**Metabolites detected by GC-MS in Cucumber mosaic virus-infected Nicotiana tabacum leaves at complete green recovery**

White Burley tobacco plants were inoculated with the M strain of Cucumber mosaic virus (M-CMV). Sampled leaves were at the 'complete green recovery' stage, in which newly developing leaves lose their mosaic or chlorotic symptoms and appear green again. Recovery of this kind is commonly linked to antiviral RNA silencing in the host. Lyophilized leaf tissue was extracted in methanol, and small metabolites were analysed by gas chromatography-mass spectrometry.

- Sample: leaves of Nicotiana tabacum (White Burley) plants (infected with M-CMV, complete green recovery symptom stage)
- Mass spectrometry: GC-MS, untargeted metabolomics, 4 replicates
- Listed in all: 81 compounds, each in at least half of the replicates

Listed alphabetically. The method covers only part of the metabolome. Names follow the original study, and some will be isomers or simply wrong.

- 1,6-Anhydroglucose
- 2-Aminoadipic acid
- 2-Aminobutyric acid
- 2-Hydroxyglutaric acid
- 2-Oxoglutaric acid
- 3-Deoxy-D-manno-octulosonic acid
- 5-Aminovaleric acid
- Alanine
- Allantoin
- alpha-Tocopherol
- Arabinose
- Arabitol
- Arginine
- Ascorbic acid
- Asparagine
- Aspartic acid
- beta-Alanine
- beta-Sitosterol
- Caffeic acid
- Campesterol
- Citramalic acid
- Citric acid
- Cyanoalanine
- Cycloartenol
- Dehydroascorbic acid
- Dihydroxyacetone
- Erythritol
- Erythronic acid (tentative)
- Ethanolamine
- Fructose
- Fructose 6-phosphate
- Fucosterol
- Fumaric acid
- GABA
- Glucose
- Glucose 6-phosphate
- Glutamic acid
- Glutamine
- Glyceric acid
- Glycerol
- Glycerol 3-phosphate
- Glycine
- Guanine
- Hydroxypyruvic acid
- Inositol 1-phosphate
- Lysine
- Malic acid
- Mannitol
- Mannose 6-phosphate
- Methylphosphate
- MG 14:0
- MG 16:0
- MG 18:0
- MG 18:2
- myo-Inositol
- N-Acetylglucosamine
- Nicotianamine
- Nicotinamide
- Nicotinic acid
- Ornithine
- Orotidine
- Phenethylamine
- Phosphate
- Phytol
- Pipecolic acid
- Putrescine
- Pyruvic acid
- Quinic acid
- Ribitol
- Ribose
- Ribulose
- Serine
- Shikimic acid
- Sorbitol
- Stigmasterol
- Succinic acid
- Threitol
- Threonic acid
- Vitamin K1
- Xylonic acid
- Xylose

Alongside the usual sugars, sugar phosphates, TCA-cycle acids, phytosterols and chloroplast-associated compounds (phytol, alpha-tocopherol, phylloquinone), the list includes nitrogen-rich compounds such as asparagine, glutamine, arginine, allantoin and cyanoalanine. The phenylpropanoid caffeic acid is also present. This is a list of detected compounds, not a ranking by amount.